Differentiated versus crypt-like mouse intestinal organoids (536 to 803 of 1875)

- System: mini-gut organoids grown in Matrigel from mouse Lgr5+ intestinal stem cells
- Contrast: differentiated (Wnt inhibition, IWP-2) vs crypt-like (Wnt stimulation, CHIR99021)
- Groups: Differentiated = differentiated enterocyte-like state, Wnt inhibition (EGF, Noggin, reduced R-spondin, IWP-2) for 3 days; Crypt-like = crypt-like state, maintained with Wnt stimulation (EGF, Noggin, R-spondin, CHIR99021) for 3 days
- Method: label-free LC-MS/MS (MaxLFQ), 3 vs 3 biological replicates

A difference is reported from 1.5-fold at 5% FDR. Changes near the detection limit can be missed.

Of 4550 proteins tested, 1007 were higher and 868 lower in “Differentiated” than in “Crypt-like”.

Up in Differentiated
Agpat2 (1-acyl-sn-glycerol-3-phosphate acyltransferase beta): 4-fold, 3/3 agree, q=5e-06; Mgst1 (Microsomal glutathione S-transferase 1): 4-fold, 3/3 agree, q=9e-09; Pdcd4 (Programmed cell death protein 4): 4-fold, 3/3 agree, q=6e-09; Fam234a (Protein FAM234A): 4-fold, 3/3 agree, q=8e-08; Acsl5 (Long-chain-fatty-acid--CoA ligase 5): 4-fold, 3/3 agree, q=1e-08; Hsd17b13 (17-beta-hydroxysteroid dehydrogenase 13): 4-fold, 3/3 agree, q=3e-09; Lipa (Lysosomal acid lipase/cholesteryl ester hydrolase): 3.9-fold, 3/3 agree, q=6e-06; Nagk (N-acetyl-D-glucosamine kinase): 3.9-fold, 3/3 agree, q=6e-08; Gnpda1 (Glucosamine-6-phosphate deaminase 1): 3.9-fold, 3/3 agree, q=0.0001; Pank4 (4'-phosphopantetheine phosphatase): 3.9-fold, 3/3 agree, q=1e-06; Ifi35 (Interferon-induced 35 kDa protein homolog): 3.9-fold, 3/3 agree, q=1e-05; Anks4b (Ankyrin repeat and SAM domain-containing protein 4B): 3.9-fold, 3/3 agree, q=2e-07; Lrp1 (Prolow-density lipoprotein receptor-related protein 1): 3.9-fold, 3/3 agree, q=0.002; Aamdc (Mth938 domain-containing protein): 3.8-fold, 3/3 agree, q=4e-06; Cyb5a (Cytochrome b5): 3.8-fold, 3/3 agree, q=1e-08; Trim31 (E3 ubiquitin-protein ligase TRIM31): 3.8-fold, 3/3 agree, q=5e-07; Bpgm (Bisphosphoglycerate mutase): 3.8-fold, 3/3 agree, q=8e-06; Aldh6a1 (Methylmalonate-semialdehyde/malonate-semialdehyde dehydrogenase [acylating], mitochondrial): 3.8-fold, 3/3 agree, q=6e-08.
Cyb5r3 (NADH-cytochrome b5 reductase 3): 3.8-fold, 3/3 agree, q=3e-08; Ctdspl/Ctdsp1 (CTD small phosphatase-like protein): 3.8-fold, 3/3 agree, q=2e-05; Coq8a (Atypical kinase COQ8A, mitochondrial): 3.8-fold, 3/3 agree, q=3e-05; Reep6 (Receptor expression-enhancing protein 6): 3.8-fold, 3/3 agree, q=6e-08; Tmc4 (Voltage-gated chloride channel TMC4): 3.8-fold, 3/3 agree, q=2e-05; Pttg1ip (Pituitary tumor-transforming gene 1 protein-interacting protein): 3.7-fold, 3/3 agree, q=3e-05; Crip1 (Cysteine-rich protein 1): 3.7-fold, 3/3 agree, q=7e-07; Scp2 (Sterol carrier protein 2): 3.7-fold, 3/3 agree, q=4e-09; Selenos (Selenoprotein S): 3.7-fold, 3/3 agree, q=1e-06; Cldn15 (Claudin-15): 3.7-fold, 3/3 agree, q=2e-06; Kiaa0319l (Dyslexia-associated protein KIAA0319-like protein): 3.7-fold, 3/3 agree, q=8e-08; Vdr (Vitamin D3 receptor): 3.7-fold, 3/3 agree, q=3e-06; Ahcyl2 (Putative adenosylhomocysteinase 3): 3.7-fold, 3/3 agree, q=1e-07; Sec16b (Protein transport protein Sec16B): 3.7-fold, 3/3 agree, q=1e-05; Sec24a (Protein transport protein Sec24A): 3.7-fold, 3/3 agree, q=2e-08; Soat2 (Sterol O-acyltransferase 2): 3.7-fold, 3/3 agree, q=1e-06; Aldoc (Fructose-bisphosphate aldolase C): 3.7-fold, 3/3 agree, q=1e-08; Mical2 ([F-actin]-monooxygenase MICAL2): 3.6-fold, 3/3 agree, q=2e-05.
Ugp2 (UTP--glucose-1-phosphate uridylyltransferase): 3.6-fold, 3/3 agree, q=8e-09; Hsd17b11 (Estradiol 17-beta-dehydrogenase 11): 3.6-fold, 3/3 agree, q=4e-09; Tpk1 (Thiamine pyrophosphokinase 1): 3.6-fold, 3/3 agree, q=0.0003; Acy1 (Aminoacylase-1): 3.6-fold, 3/3 agree, q=1e-07; Acnat1/Acnat2 (Acyl-coenzyme A amino acid N-acyltransferase 1): 3.6-fold, 3/3 agree, q=6e-08; Ctss (Cathepsin S): 3.6-fold, 3/3 agree, q=0.0007; Qsox1 (Sulfhydryl oxidase 1): 3.6-fold, 3/3 agree, q=1e-08; Iqgap2 (Ras GTPase-activating-like protein IQGAP2): 3.5-fold, 3/3 agree, q=7e-09; Ugdh (UDP-glucose 6-dehydrogenase): 3.5-fold, 3/3 agree, q=4e-09; Gsta4 (Glutathione S-transferase A4): 3.5-fold, 3/3 agree, q=5e-09; Prap1 (Proline-rich acidic protein 1): 3.5-fold, 3/3 agree, q=1e-06; Arrb1 (Beta-arrestin-1): 3.5-fold, 3/3 agree, q=1e-06; Cgref1 (Cell growth regulator with EF hand domain protein 1): 3.5-fold, 3/3 agree, q=1e-06; Klc4 (Kinesin light chain 4): 3.5-fold, 3/3 agree, q=1e-08; Ptgr2 (Prostaglandin reductase 2): 3.5-fold, 3/3 agree, q=3e-06; Cck (Cholecystokinin): 3.5-fold, 3/3 agree, q=6e-05; Aldh16a1 (Aldehyde dehydrogenase family 16 member A1): 3.5-fold, 3/3 agree, q=2e-08; Gstm2 (Glutathione S-transferase Mu 2): 3.5-fold, 3/3 agree, q=7e-08.
Tep1 (Telomerase protein component 1): 3.5-fold, 3/3 agree, q=1e-06; Tmbim6 (Bax inhibitor 1): 3.5-fold, 3/3 agree, q=2e-05; Amacr (Alpha-methylacyl-CoA racemase): 3.4-fold, 3/3 agree, q=5e-07; Tmprss2 (Transmembrane protease serine 2): 3.4-fold, 3/3 agree, q=6e-06; Tspan15 (Tetraspanin-15): 3.4-fold, 3/3 agree, q=5e-06; Ugt1a6 (UDP-glucuronosyltransferase 1A6): 3.4-fold, 3/3 agree, q=6e-08; Slc7a7 (Y+L amino acid transporter 1): 3.4-fold, 3/3 agree, q=2e-06; Vmp1 (Vacuole membrane protein 1): 3.4-fold, 3/3 agree, q=3e-06; Pycr3 (Pyrroline-5-carboxylate reductase 3): 3.4-fold, 3/3 agree, q=8e-08; Dhrs1 (Dehydrogenase/reductase SDR family member 1): 3.4-fold, 3/3 agree, q=3e-08; Acot2 (Acyl-coenzyme A thioesterase 2, mitochondrial): 3.4-fold, 3/3 agree, q=3e-08; Pycard (Apoptosis-associated speck-like protein containing a CARD): 3.4-fold, 3/3 agree, q=6e-09; Abr (Active breakpoint cluster region-related protein): 3.4-fold, 3/3 agree, q=4e-07; Trpm4 (Transient receptor potential cation channel subfamily M member 4): 3.3-fold, 3/3 agree, q=2e-06; Galt (Galactose-1-phosphate uridylyltransferase): 3.3-fold, 3/3 agree, q=3e-06; Acadm (Medium-chain specific acyl-CoA dehydrogenase, mitochondrial): 3.3-fold, 3/3 agree, q=6e-09; Ghrl (Appetite-regulating hormone): 3.3-fold, 3/3 agree, q=0.0001; Yif1a (Protein YIF1A): 3.3-fold, 3/3 agree, q=3e-05.
Decr1 (2,4-dienoyl-CoA reductase [(3E)-enoyl-CoA-producing], mitochondrial): 3.3-fold, 3/3 agree, q=6e-09; Abcb1a (ATP-dependent translocase ABCB1): 3.3-fold, 3/3 agree, q=2e-08; Ddhd2 (Triacylglycerol hydrolase DDHD2): 3.3-fold, 3/3 agree, q=4e-05; Cyp2c37 (Cytochrome P450 2C37): 3.2-fold, 3/3 agree, q=9e-05; Deptor (DEP domain-containing mTOR-interacting protein): 3.2-fold, 3/3 agree, q=1e-06; Reg4 (Regenerating islet-derived protein 4): 3.2-fold, 3/3 agree, q=4e-07; B4galnt1 (Beta-1,4 N-acetylgalactosaminyltransferase 1): 3.2-fold, 3/3 agree, q=2e-08; Agr2 (Anterior gradient protein 2 homolog): 3.2-fold, 3/3 agree, q=2e-07; Nherf1 (Na(+)/H(+) exchange regulatory cofactor NHE-RF1): 3.2-fold, 3/3 agree, q=7e-09; Prkg2 (cGMP-dependent protein kinase 2): 3.2-fold, 3/3 agree, q=2e-06; Sytl2 (Synaptotagmin-like protein 2): 3.2-fold, 3/3 agree, q=0.0003; Isoc1 (Isochorismatase domain-containing protein 1): 3.1-fold, 3/3 agree, q=3e-06; Tbc1d13 (TBC1 domain family member 13): 3.1-fold, 3/3 agree, q=6e-06; Mvp (Major vault protein): 3.1-fold, 3/3 agree, q=8e-09; Lgals2 (Galectin-2): 3.1-fold, 3/3 agree, q=1e-07; Acot1 (Acyl-coenzyme A thioesterase 1): 3.1-fold, 3/3 agree, q=9e-07; Cpt1a (Carnitine O-palmitoyltransferase 1, liver isoform): 3.1-fold, 3/3 agree, q=1e-07; Auh (Methylglutaconyl-CoA hydratase, mitochondrial): 3.1-fold, 3/3 agree, q=0.0001.
Retreg2 (Reticulophagy regulator 2): 3.1-fold, 3/3 agree, q=0.0002; Ptpn6 (Tyrosine-protein phosphatase non-receptor type 6): 3.1-fold, 3/3 agree, q=3e-06; Cd82 (CD82 antigen): 3.1-fold, 3/3 agree, q=6e-07; Bin1 (Myc box-dependent-interacting protein 1): 3.1-fold, 3/3 agree, q=0.0001; Epb41l3 (Band 4.1-like protein 3): 3.1-fold, 3/3 agree, q=8e-09; Galnt6 (Polypeptide N-acetylgalactosaminyltransferase 6): 3.1-fold, 3/3 agree, q=0.004; Twf1 (Twinfilin-1): 3-fold, 3/3 agree, q=6e-08; Acbd5 (Acyl-CoA-binding domain-containing protein 5): 3-fold, 3/3 agree, q=5e-07; Pgm1 (Phosphoglucomutase-1): 3-fold, 3/3 agree, q=9e-09; Adgrg7 (Adhesion G-protein coupled receptor G7): 3-fold, 3/3 agree, q=3e-08; Pter (N-acetyltaurine hydrolase): 3-fold, 3/3 agree, q=4e-06; Lgals3bp (Galectin-3-binding protein): 3-fold, 3/3 agree, q=3e-08; Rmdn1 (Regulator of microtubule dynamics protein 1): 3-fold, 3/3 agree, q=3e-06; Pcbd2 (Pterin-4-alpha-carbinolamine dehydratase 2): 3-fold, 3/3 agree, q=1e-06; Myo7a (Unconventional myosin-VIIa): 3-fold, 3/3 agree, q=2e-06; Mical1 ([F-actin]-monooxygenase MICAL1): 3-fold, 3/3 agree, q=6e-08; Pank3 (Pantothenate kinase 3): 3-fold, 3/3 agree, q=1e-05; Slc25a20 (Mitochondrial carnitine/acylcarnitine carrier protein): 3-fold, 3/3 agree, q=3e-08.
Gstk1 (Glutathione S-transferase kappa 1): 3-fold, 3/3 agree, q=4e-08; Isoc2a (Isochorismatase domain-containing protein 2A): 3-fold, 3/3 agree, q=2e-05; Ckmt1 (Creatine kinase U-type, mitochondrial): 3-fold, 3/3 agree, q=1e-08; Mpp1 (55 kDa erythrocyte membrane protein): 3-fold, 3/3 agree, q=4e-08; Sdcbp (Syntenin-1): 3-fold, 3/3 agree, q=3e-06; Mocs2 (Molybdopterin synthase catalytic subunit): 3-fold, 3/3 agree, q=0.0005; Erbb3 (Receptor tyrosine-protein kinase erbB-3): 3-fold, 3/3 agree, q=1e-05; Cdkn1b (Cyclin-dependent kinase inhibitor 1B): 2.9-fold, 3/3 agree, q=2e-05; Coro2a (Coronin-2A): 2.9-fold, 3/3 agree, q=7e-08; Cyp2c55 (Cytochrome P450 2C55): 2.9-fold, 3/3 agree, q=3e-08; Tmem205 (Transmembrane protein 205): 2.9-fold, 3/3 agree, q=2e-06; Ccz1 (Vacuolar fusion protein CCZ1 homolog): 2.9-fold, 3/3 agree, q=9e-06; Acsl1 (Long-chain-fatty-acid--CoA ligase 1): 2.9-fold, 3/3 agree, q=1e-08; Kyat1 (Kynurenine--oxoglutarate transaminase 1): 2.9-fold, 3/3 agree, q=1e-05; Numb (Protein numb homolog): 2.9-fold, 3/3 agree, q=1e-06; Decr2 (Peroxisomal 2,4-dienoyl-CoA reductase [(3E)-enoyl-CoA-producing]): 2.9-fold, 3/3 agree, q=2e-07; Rmdn3 (Regulator of microtubule dynamics protein 3): 2.9-fold, 3/3 agree, q=2e-07; Dera (Deoxyribose-phosphate aldolase): 2.9-fold, 3/3 agree, q=6e-08.
Sdsl (Serine dehydratase-like): 2.9-fold, 3/3 agree, q=3e-07; Snx9 (Sorting nexin-9): 2.8-fold, 3/3 agree, q=1e-07; Ccs (Copper chaperone for superoxide dismutase): 2.8-fold, 3/3 agree, q=6e-07; Acad10 (Acyl-CoA dehydrogenase family member 10): 2.8-fold, 3/3 agree, q=3e-05; Trim2 (Tripartite motif-containing protein 2): 2.8-fold, 3/3 agree, q=2e-05; Bcl2l15 (Bcl-2-like protein 15): 2.8-fold, 3/3 agree, q=0.005; Dcaf11 (DDB1- and CUL4-associated factor 11): 2.8-fold, 3/3 agree, q=0.002; Slc67a1 (Solute carrier family 22 member 18): 2.8-fold, 3/3 agree, q=2e-06.

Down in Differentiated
Ass1 (Argininosuccinate synthase): 2.6-fold, 3/3 agree, q=4e-06; Hk2 (Hexokinase-2): 2.6-fold, 3/3 agree, q=4e-08; Nob1 (RNA-binding protein NOB1): 2.6-fold, 3/3 agree, q=0.0001; Mcm2 (DNA replication licensing factor MCM2): 2.6-fold, 3/3 agree, q=2e-08; Nkrf (NF-kappa-B-repressing factor): 2.6-fold, 2/2 agree, q=0.0001; Mcm6 (DNA replication licensing factor MCM6): 2.6-fold, 3/3 agree, q=6e-08; Cep55 (Centrosomal protein of 55 kDa): 2.6-fold, 3/3 agree, q=5e-06; Pdcd11 (Protein RRP5 homolog): 2.6-fold, 3/3 agree, q=8e-08; Morf4l2 (Mortality factor 4-like protein 2): 2.6-fold, 3/3 agree, q=0.0001; Naa40 (N-alpha-acetyltransferase 40): 2.6-fold, 3/3 agree, q=0.001; Eri1 (3'-5' exoribonuclease 1): 2.6-fold, 3/3 agree, q=4e-05; Nap1l1 (Nucleosome assembly protein 1-like 1): 2.6-fold, 3/3 agree, q=3e-06; Ubap2 (Ubiquitin-associated protein 2): 2.5-fold, 3/3 agree, q=2e-06; Rbmx2 (RNA-binding motif protein, X-linked 2): 2.5-fold, 2/2 agree, q=0.0001; Heatr3 (HEAT repeat-containing protein 3): 2.5-fold, 3/3 agree, q=0.01; Ehmt2 (Histone-lysine N-methyltransferase EHMT2): 2.5-fold, 3/3 agree, q=5e-05; Psip1 (PC4 and SFRS1-interacting protein): 2.5-fold, 3/3 agree, q=2e-07; Fen1 (Flap endonuclease 1): 2.5-fold, 3/3 agree, q=8e-08; Timm17a (Mitochondrial import inner membrane translocase subunit Tim17-A): 2.5-fold, 3/3 agree, q=0.03; Ddx56 (Probable ATP-dependent RNA helicase DDX56): 2.5-fold, 3/3 agree, q=2e-06; Brix1 (Ribosome biogenesis protein BRX1 homolog): 2.5-fold, 3/3 agree, q=7e-07; Smoc2 (SPARC-related modular calcium-binding protein 2): 2.5-fold, 3/3 agree, q=0.001; Anxa8 (Annexin A8): 2.5-fold, 3/3 agree, q=0.02; Cdk2 (Cyclin-dependent kinase 2): 2.5-fold, 3/3 agree, q=0.0003; Mcm3 (DNA replication licensing factor MCM3): 2.5-fold, 3/3 agree, q=2e-08.
Ybx3 (Y-box-binding protein 3): 2.5-fold, 3/3 agree, q=5e-07; Kcnq1 (Potassium voltage-gated channel subfamily KQT member 1): 2.5-fold, 2/2 agree, q=0.002; Atp2c1 (Calcium-transporting ATPase type 2C member 1): 2.5-fold, 3/3 agree, q=1e-05; Xpo5 (Exportin-5): 2.5-fold, 3/3 agree, q=4e-06; Rrp8 (Ribosomal RNA-processing protein 8): 2.5-fold, 3/3 agree, q=7e-05; Rfc3 (Replication factor C subunit 3): 2.5-fold, 3/3 agree, q=1e-06; Tuba4a (Tubulin alpha-4A chain): 2.5-fold, 3/3 agree, q=9e-05; Tmsb10 (Thymosin beta-10): 2.5-fold, 3/3 agree, q=0.01; Palld (Palladin): 2.5-fold, 3/3 agree, q=7e-05; Gtf2e1 (General transcription factor IIE subunit 1): 2.5-fold, 3/3 agree, q=0.001; Gemin5 (Gem-associated protein 5): 2.4-fold, 3/3 agree, q=2e-06; Trim24 (Transcription intermediary factor 1-alpha): 2.4-fold, 3/3 agree, q=4e-06; Epb41l2 (Band 4.1-like protein 2): 2.4-fold, 3/3 agree, q=3e-08; Rab32 (Ras-related protein Rab-32): 2.4-fold, 3/3 agree, q=9e-06; Ltv1 (Protein LTV1 homolog): 2.4-fold, 3/3 agree, q=2e-05; Nop9 (Nucleolar protein 9): 2.4-fold, 3/3 agree, q=3e-05; Rfc4 (Replication factor C subunit 4): 2.4-fold, 3/3 agree, q=2e-06; Irf2bp1 (Interferon regulatory factor 2-binding protein 1): 2.4-fold, 3/3 agree, q=2e-06; Ndc1 (Nucleoporin NDC1): 2.4-fold, 3/3 agree, q=9e-07; Parp2 (Poly [ADP-ribose] polymerase 2): 2.4-fold, 3/3 agree, q=0.0001; Pin4 (Peptidyl-prolyl cis-trans isomerase NIMA-interacting 4): 2.4-fold, 3/3 agree, q=6e-06; Gm2a (Ganglioside GM2 activator): 2.4-fold, 3/3 agree, q=0.002; Hnrnpa0 (Heterogeneous nuclear ribonucleoprotein A0): 2.4-fold, 3/3 agree, q=8e-07; Rrp1 (Ribosomal RNA processing protein 1 homolog A): 2.4-fold, 3/3 agree, q=5e-05; Psph (Phosphoserine phosphatase): 2.4-fold, 3/3 agree, q=0.0002.
Pkp4 (Plakophilin-4): 2.4-fold, 3/3 agree, q=0.0001; Mrto4 (mRNA turnover protein 4 homolog): 2.4-fold, 3/3 agree, q=5e-07; Ncapd2 (Condensin complex subunit 1): 2.4-fold, 3/3 agree, q=1e-07; Osbpl3 (Oxysterol-binding protein-related protein 3): 2.4-fold, 3/3 agree, q=1e-05; Sh3bgrl2 (SH3 domain-binding glutamic acid-rich-like protein 2): 2.4-fold, 3/3 agree, q=0.0002; Utp11 (Probable U3 small nucleolar RNA-associated protein 11): 2.4-fold, 3/3 agree, q=5e-06; Nop10 (H/ACA ribonucleoprotein complex subunit 3): 2.4-fold, 3/3 agree, q=4e-06; Nvl (Nuclear valosin-containing protein-like): 2.4-fold, 3/3 agree, q=4e-06; Emd (Emerin): 2.4-fold, 3/3 agree, q=4e-07; Mcm5 (DNA replication licensing factor MCM5): 2.4-fold, 3/3 agree, q=4e-08; Slc7a1 (High affinity cationic amino acid transporter 1): 2.4-fold, 3/3 agree, q=2e-05; Itga6 (Integrin alpha-6): 2.4-fold, 3/3 agree, q=3e-07; Hspbp1 (Hsp70-binding protein 1): 2.3-fold, 3/3 agree, q=0.0001; G6pc3 (Glucose-6-phosphatase 3): 2.3-fold, 3/3 agree, q=0.01; Mcm7 (DNA replication licensing factor MCM7): 2.3-fold, 3/3 agree, q=4e-08; Rpap3 (RNA polymerase II-associated protein 3): 2.3-fold, 3/3 agree, q=0.0002; Noc2l (Nucleolar complex protein 2 homolog): 2.3-fold, 3/3 agree, q=5e-06; Smc2 (Structural maintenance of chromosomes protein 2): 2.3-fold, 3/3 agree, q=9e-07; Lsg1 (Large subunit GTPase 1 homolog): 2.3-fold, 3/3 agree, q=0.0003; Epb41l5 (Band 4.1-like protein 5): 2.3-fold, 3/3 agree, q=1e-06; Uck2 (Uridine-cytidine kinase 2): 2.3-fold, 3/3 agree, q=0.0002; Smc4 (Structural maintenance of chromosomes protein 4): 2.3-fold, 3/3 agree, q=1e-06; Nedd4 (E3 ubiquitin-protein ligase NEDD4): 2.3-fold, 3/3 agree, q=1e-06; Mak16 (Protein MAK16 homolog): 2.3-fold, 3/3 agree, q=2e-05; Wtap (Pre-mRNA-splicing regulator WTAP): 2.3-fold, 3/3 agree, q=0.02.
Mettl16 (RNA N(6)-adenosine-methyltransferase METTL16): 2.3-fold, 3/3 agree, q=5e-05; Bysl (Bystin): 2.3-fold, 3/3 agree, q=1e-06; Cdc16 (Cell division cycle protein 16 homolog): 2.3-fold, 3/3 agree, q=0.002; Serpinb5 (Serpin B5): 2.3-fold, 3/3 agree, q=7e-07; Rrp12 (RRP12-like protein): 2.3-fold, 3/3 agree, q=2e-07; Brd8 (Bromodomain-containing protein 8): 2.3-fold, 3/3 agree, q=0.02; Nom1 (Nucleolar MIF4G domain-containing protein 1): 2.3-fold, 3/3 agree, q=0.0007; Mcrip1 (Mapk-regulated corepressor-interacting protein 1): 2.3-fold, 3/3 agree, q=0.002; Pcyox1l (Prenylcysteine oxidase 1-like): 2.3-fold, 3/3 agree, q=7e-06; Aqp1 (Aquaporin-1): 2.3-fold, 3/3 agree, q=2e-05; Ddx28 (Probable ATP-dependent RNA helicase DDX28): 2.3-fold, 3/3 agree, q=0.0006; Wbp4 (WW domain-binding protein 4): 2.3-fold, 3/3 agree, q=0.02; Tigar (Fructose-2,6-bisphosphatase TIGAR): 2.3-fold, 3/3 agree, q=6e-05; Fyttd1 (UAP56-interacting factor): 2.3-fold, 3/3 agree, q=4e-05; Ctdspl2 (CTD small phosphatase-like protein 2): 2.3-fold, 3/3 agree, q=4e-05; Eed (Polycomb protein EED): 2.3-fold, 3/3 agree, q=3e-05; Fto (Alpha-ketoglutarate-dependent dioxygenase FTO): 2.2-fold, 3/3 agree, q=0.0003; Tead1/Tead3/Tead2/… (Transcriptional enhancer factor TEF-1): 2.2-fold, 3/3 agree, q=0.004; Rpa1 (Replication protein A 70 kDa DNA-binding subunit): 2.2-fold, 3/3 agree, q=3e-07; Urb1 (Nucleolar pre-ribosomal-associated protein 1): 2.2-fold, 3/3 agree, q=0.0001; Tomm7 (Mitochondrial import receptor subunit TOM7 homolog): 2.2-fold, 3/3 agree, q=0.005; Baz1b (Tyrosine-protein kinase BAZ1B): 2.2-fold, 3/3 agree, q=2e-07; Gatad2b (Transcriptional repressor p66-beta): 2.2-fold, 3/3 agree, q=2e-05; Far2 (Fatty acyl-CoA reductase 2): 2.2-fold, 3/3 agree, q=0.0001; Jpt1 (Jupiter microtubule associated homolog 1): 2.2-fold, 3/3 agree, q=8e-05.
Farp1 (FERM, ARHGEF and pleckstrin domain-containing protein 1): 2.2-fold, 3/3 agree, q=2e-06; Nfkb2 (Nuclear factor NF-kappa-B p100 subunit): 2.2-fold, 3/3 agree, q=0.0005; Ttc9c (Tetratricopeptide repeat protein 9C): 2.2-fold, 3/3 agree, q=0.0002; S100a14 (Protein S100-A14): 2.2-fold, 3/3 agree, q=3e-05; Gtpbp4 (GTP-binding protein 4): 2.2-fold, 3/3 agree, q=9e-07; Ints10 (Integrator complex subunit 10): 2.2-fold, 3/3 agree, q=0.01; Sfr1 (Swi5-dependent recombination DNA repair protein 1 homolog): 2.2-fold, 3/3 agree, q=0.0002; Ctsh (Pro-cathepsin H): 2.2-fold, 3/3 agree, q=0.0003; Rbm3 (RNA-binding protein 3): 2.2-fold, 3/3 agree, q=1e-07; Ints11 (Integrator complex subunit 11): 2.2-fold, 3/3 agree, q=0.0002; Abcc1 (Multidrug resistance-associated protein 1): 2.2-fold, 3/3 agree, q=0.0005; Ylpm1 (YLP motif-containing protein 1): 2.2-fold, 3/3 agree, q=4e-06; Chd1 (Chromodomain-helicase-DNA-binding protein 1): 2.2-fold, 3/3 agree, q=0.0003; Lias (Lipoyl synthase, mitochondrial): 2.2-fold, 3/3 agree, q=0.007; Esf1 (ESF1 homolog): 2.2-fold, 2/2 agree, q=6e-05; Champ1 (Chromosome alignment-maintaining phosphoprotein 1): 2.2-fold, 3/3 agree, q=0.02; Pus10 (tRNA pseudouridine synthase Pus10): 2.2-fold, 3/3 agree, q=0.0001; Pola2 (DNA polymerase alpha subunit B): 2.2-fold, 3/3 agree, q=0.002; Srsf9 (Serine/arginine-rich splicing factor 9): 2.2-fold, 3/3 agree, q=2e-06; Cdc73 (Parafibromin): 2.2-fold, 3/3 agree, q=0.0008; Trmt2a (tRNA (uracil-5-)-methyltransferase homolog A): 2.2-fold, 3/3 agree, q=0.0003; Bop1 (Ribosome biogenesis protein BOP1): 2.2-fold, 3/3 agree, q=1e-06; Ints9 (Integrator complex subunit 9): 2.2-fold, 3/3 agree, q=4e-05; Ezh2 (Histone-lysine N-methyltransferase EZH2): 2.2-fold, 2/2 agree, q=0.0009; Reep4 (Receptor expression-enhancing protein 4): 2.1-fold, 3/3 agree, q=0.0002.
Nol7 (U3 small nucleolar RNA-associated protein NOL7): 2.1-fold, 3/3 agree, q=0.002; Mrpl32 (Large ribosomal subunit protein bL32m): 2.1-fold, 3/3 agree, q=8e-05; Ints12 (Integrator complex subunit 12): 2.1-fold, 3/3 agree, q=0.0008; Dock9 (Dedicator of cytokinesis protein 9): 2.1-fold, 3/3 agree, q=0.0005; Wdr74 (WD repeat-containing protein 74): 2.1-fold, 3/3 agree, q=0.0004; Znf512 (Zinc finger protein 512): 2.1-fold, 3/3 agree, q=9e-05; Nat10 (RNA cytidine acetyltransferase): 2.1-fold, 3/3 agree, q=1e-07; Ncl (Nucleolin): 2.1-fold, 3/3 agree, q=7e-08; Cnbp (CCHC-type zinc finger nucleic acid binding protein): 2.1-fold, 3/3 agree, q=5e-07.